# Hypsibius exemplaris ShKT domain-containing protein (BV898_07018)

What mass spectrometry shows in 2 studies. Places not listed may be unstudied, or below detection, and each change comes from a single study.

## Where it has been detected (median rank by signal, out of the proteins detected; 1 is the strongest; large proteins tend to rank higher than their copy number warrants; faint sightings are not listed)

* whole organism	no. 160 of 2700 (1 study)
* whole body	no. 160 of 2000 (1 study)

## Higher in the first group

* whole adult Hypsibius exemplaris tardigrades | 500 Gy gamma irradiation with 18 h recovery vs untreated | 2.7× (n=3)